**Rattus norvegicus Cleavage stimulation factor subunit 2, tau variant (Cstf2t)**

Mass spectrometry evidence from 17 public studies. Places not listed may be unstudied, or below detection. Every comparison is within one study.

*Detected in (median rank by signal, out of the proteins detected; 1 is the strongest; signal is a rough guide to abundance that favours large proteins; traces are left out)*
left ventricle: no. 990 of 5400 (1 study)
spermatocytes: no. 980 of 4300 (1 study)
right atrium: no. 1200 of 5700 (1 study)
right ventricle: no. 1200 of 5300 (1 study)
left atrium: no. 1300 of 5600 (1 study)
spermatids: no. 1200 of 4200 (1 study)
ovary: no. 1100 of 2400 (1 study)
heart primordium: no. 2100 of 7200 (1 study)
testis: no. 1700 of 4400 (2 studies, 1200 to 2100)
lung: no. 2500 of 7600 (2 studies, 2100 to 2800)
bone marrow mesenchymal stromal cells: no. 2400 of 7300 (1 study)
cardiomyocytes: no. 2200 of 4700 (2 studies, 1800 to 2600)
skeletal muscle: no. 1900 of 3400 (1 study)
primitive heart tube: no. 2800 of 7100 (1 study)
liver: no. 2700 of 5200 (2 studies, 1200 to 4300)
NR8383 cells: no. 3000 of 6000 (1 study)
Sertoli cells: no. 2700 of 4400 (1 study)
kidney: no. 3600 of 7600 (2 studies, 3200 to 4000)
atrial cardiomyocytes: no. 3000 of 4400 (1 study)
spinal cord: no. 4000 of 7100 (1 study)
INS-1E cells: no. 5400 of 10000 (1 study)

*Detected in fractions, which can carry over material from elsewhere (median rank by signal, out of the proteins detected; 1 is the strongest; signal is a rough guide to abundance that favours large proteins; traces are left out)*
INS-1E cells, nucleus: no. 2700 of 9300 (1 study)

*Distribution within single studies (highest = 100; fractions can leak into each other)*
testis 100, skeletal muscle 52, lung 26, kidney 16
fractions of INS-1E cells: nucleus 100, cytoplasm 74, whole 30, membranes 13

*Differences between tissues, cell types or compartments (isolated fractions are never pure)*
Rattus norvegicus INS-1E cells; cytoplasm vs total lysate: 1.7x higher (n=3)
Rattus norvegicus INS-1E cells; membrane fraction vs total lysate: 2.3x lower (n=3)
Rattus norvegicus INS-1E cells; nucleus vs total lysate: 3.1x higher (n=3)
Rattus norvegicus; leg muscle vs kidney: 3.7x higher (n=4)
Rattus norvegicus; testis vs kidney: 6.5x higher (n=4)